# Heat shock protein Hsp-16.48/Hsp-16.49 (hsp-16.48) in Caenorhabditis elegans

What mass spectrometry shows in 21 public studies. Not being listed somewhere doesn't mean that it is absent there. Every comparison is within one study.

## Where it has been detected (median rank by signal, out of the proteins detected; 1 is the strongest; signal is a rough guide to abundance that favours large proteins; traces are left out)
whole worm [rank 200 of 1400 (1 study)]
whole body [rank 1200 of 5100 (6 studies, 600 to 2500)]
whole animal [rank 1400 of 4300 (3 studies, 810 to 3300)]
whole organism [rank 2000 of 3500 (3 studies, 100 to 2400)]
dauer larva [rank 1900 of 3100 (1 study)]
L4 larva [rank 2400 of 3800 (2 studies, 900 to 3900)]

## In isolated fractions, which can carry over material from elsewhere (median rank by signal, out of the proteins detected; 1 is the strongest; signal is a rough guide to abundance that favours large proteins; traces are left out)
whole-animal lysate, insoluble fraction [rank 740 of 2700 (1 study)]
whole-animal lysate, soluble fraction [rank 1200 of 4000 (1 study)]

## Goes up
mobility class C vs mobility class B, in single whole aged Caenorhabditis elegans worms: 3× (n=10)
day 6 vs day 0, wild type, in insoluble protein aggregates from Caenorhabditis elegans: 140× (n=3)
ufd-3 mutant vs wild type, in whole Caenorhabditis elegans worms: 4.4× (n=3)
day 15 vs day 1 of adulthood, wild type, in whole adult C. elegans worms: 2.1× (n=4)
D76N β2-microglobulin expression vs control strain, in whole day-5 adult Caenorhabditis elegans (smg-1 background strain PD8120) grown at 25°C: 3.1× (n=3)
cisplatin (300 ug/ml, 6 h) vs untreated, in 1-day-old adult Caenorhabditis elegans wild-type worms: 14× (n=4)
cisplatin (300 ug/ml, 6 h) vs untreated, in sek-1 mutants, in 1-day-old adult Caenorhabditis elegans sek-1 mutant worms: 9× (n=4)

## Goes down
L3 larvae (exiting dauer) vs dauer larvae, in whole daf-2(e1370) mutant Caenorhabditis elegans larvae: quantified only in dauer (n=3)
day 5 vs day 1 of adulthood, wild type, in whole adult C. elegans worms: 1.6× (n=4)
200 µg/mL silica nanoparticles vs water mock control, in whole 4-day-old adult Caenorhabditis elegans EG1285 unc-47p::GFP GABAergic reporter worms: 1.8× (n=6)
metformin (100 mM) vs untreated, in wild-type worms, in whole wild-type Caenorhabditis elegans worms grown on E. coli: 1.6× (n=3)

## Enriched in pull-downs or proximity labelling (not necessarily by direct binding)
anti-Lys48-linked polyubiquitin IP vs anti-FLAG control IP, in immunoprecipitates from wild-type Caenorhabditis elegans at day 5 of adulthood: 3.4× (n=3)
Sip1 pull-down vs pre-immune serum control, at 20 °C, in antiserum co-immunoprecipitations from lysate of mixed-stage Caenorhabditis elegans worms: 23× (n=3)
Hsp16.2 pull-down vs pre-immune serum control, at 20 °C, in antiserum co-immunoprecipitations from lysate of mixed-stage Caenorhabditis elegans worms: 3.6× (n=3)
Sip1 pull-down vs pre-immune serum control, at 37 °C, in antiserum co-immunoprecipitations from lysate of mixed-stage Caenorhabditis elegans worms: 2.5× (n=3)
amyloid-beta 1-42 reporter strain vs wrmScarlet-only control strain, anti-amyloid-beta immunoprecipitation, in anti-amyloid-beta (6E10) immunoprecipitates from lysates of whole Caenorhabditis elegans expressing wrmScarlet in muscle: 21× (n=3)
UNC-45-miniTurbo proximity labelling vs UNC-45-FLAG negative control, in streptavidin pull-downs from young adult Caenorhabditis elegans with transgenes expressed in body wall muscle: 4× (n=5)
UNC-45-miniTurbo proximity labelling vs muscle cytosolic TurboID, in streptavidin pull-downs from young adult Caenorhabditis elegans with transgenes expressed in body wall muscle: quantified only in UNC-45 miniTurbo (n=5)